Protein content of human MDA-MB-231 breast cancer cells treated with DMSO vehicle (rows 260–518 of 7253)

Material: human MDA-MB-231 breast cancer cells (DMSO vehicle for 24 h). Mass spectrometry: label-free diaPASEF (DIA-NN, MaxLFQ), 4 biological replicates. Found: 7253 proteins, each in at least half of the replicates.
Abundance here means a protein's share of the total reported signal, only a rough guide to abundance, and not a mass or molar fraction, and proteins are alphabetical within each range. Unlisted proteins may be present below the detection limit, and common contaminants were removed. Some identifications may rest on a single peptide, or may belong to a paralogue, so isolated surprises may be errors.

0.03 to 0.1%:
- ACAT2
- ACLY
- ACOT7
- ACTBL2
- ACTR2
- ACTR3
- ALYREF
- ANP32A
- ANXA3
- APMAP
- APRT
- ARCN1
- ARF1
- ARPC2
- ARPC3
- ARPC4
- ATIC
- ATP1A1
- ATP1B1
- ATP2A2
- ATP5MG
- BCAP31
- BSG
- BZW1/BZW2
- C1QBP
- CACYBP
- CALU
- CAPN2
- CAPNS1/CAPNS2
- CAPZA2/CAPZA1
- CAVIN1
- CBX3
- CCT3
- CCT6A
- CCT7
- CDC37
- CDC42
- CLIC4
- CMPK1
- CNDP2
- CNN3/CNN2
- COPB1
- COX4I1
- CSTB
- CYB5R3
- DARS1
- DDOST
- DDT
- DDX21
- DDX39B
- DDX3X
- DEK
- DHX15
- DIAPH3
- DNAJA1
- DPYSL2
- DSTN
- DYNC1H1
- EHD1
- EIF1B/EIF1
- EIF2S1
- EIF3A
- EIF3B
- EIF3C
- EIF3E
- EIF3F
- EIF3H
- EIF3I
- EIF3L
- EIF4E
- EIF4G1
- EIF4G3/EIF4G1
- EIF4H
- FASN
- FAU
- FBL
- FLNC
- FNDC3A
- GANAB
- GARS1
- GLO1
- GLUD1
- GNB3/GNB1/GNB2/…
- GPI
- GSTP1
- GTSE1
- H3C1/H3-3A/H3C15
- HDAC1/HDAC2
- HDGF
- HELZ2
- HMGB2
- HNRNPA0
- HNRNPL
- HSP90AB4P
- HSPA1A/HSPA1B/HSPA1L
- HSPA4
- HSPH1
- IARS1
- ILF2
- IMPDH2
- IPO5
- IPO7
- ITGA3
- ITGB1
- KHDRBS1
- KHDRBS3/KHDRBS1
- KHSRP
- KPNA2
- KRT19
- LAMP1
- LMNB1
- LRPPRC
- LTA4H
- MACROH2A1/MACROH2A2
- MAP4
- MAPRE1
- MATR3
- MIF
- MMP14
- MT-CO2
- MT2A/MT1E/MT1X
- MTHFD1
- MUC16
- MYADM
- MYH7B/MYH8/MYH9/…
- MYL6
- MYL9
- MYOF
- NAMPT
- NANS
- NASP
- NCEH1
- NUDC
- NUDT5
- NUP93
- PA2G4
- PABPC4
- PAFAH1B3
- PAICS
- PCBP2
- PDIA4
- PDIA6
- PDLIM5
- PEBP1
- PFKP
- PGD
- PGLS
- PLP2
- PLS3
- PODXL
- PPA1
- PPP1CC/PPP1CA/PPP1CB
- PPP2CB/PPP2CA
- PPP2R1A
- PRMT1
- PSMA2
- PSMA3
- PSMA4
- PSMA5
- PSMA6
- PSMB3
- PSMB4
- PSMB5
- PSMB7
- PSMC2
- PSMC3
- PSMC4/PSMC1/PSMC5
- PSMC5
- PSMD2
- PSMD3
- PSME1
- PSME3
- PTBP3/PTBP1
- PYGL/PYGB/PYGM
- RAB11B
- RAB7A
- RAC1
- RAC3/RAC1
- RAD23B
- RANBP1
- RAP1B/RAP1A
- RBBP4/RBBP7
- RBM8A
- RBMX/RBMXL1
- RNH1
- RPA1
- RPL21
- RPL28
- RPL36
- RPL36A/RPL36AL
- RPL39/RPL39P5
- RPL5
- RPN1
- RPS10
- RPS17
- RPS24
- RPS26/RPS26P11
- RPS27
- RPS29
- RPS7
- S100A10
- SARS1
- SCYL1
- SERBP1
- SFXN1
- SH3BGRL3
- SHMT2
- SLC16A3
- SLC25A24
- SLC2A1
- SLC3A2
- SMC1A
- SNRNP70
- SNRPD1
- SNRPD2
- SNU13
- SOD1
- SPTAN1
- SPTBN1
- SRM
- SRP14
- SRSF1
- SRSF2/SRSF8
- SSB
- SSR1
- SSR4
- SUB1
- SUMO3/SUMO2
- SUN1
- SYNCRIP
- TALDO1
- TARS1
- TECR
- TFRC
- TLN1
- TMEM33
- TMX1
- TOMM40
- TPD52L2
- TPM2/TPM4
- TPT1
- TRA2B
- TRIM28
- TUBB3/TUBB6
- TUBB4B
- TUFM
- TXNDC17
- TXNDC5
- U2AF2
- UBA1
- UBE2D3/UBE2D2
- UBE2I
- UBE2V1/UBE2V2
- USP14
- VCL
- VDAC3
- XRCC6
- YWHAG
- ZNF324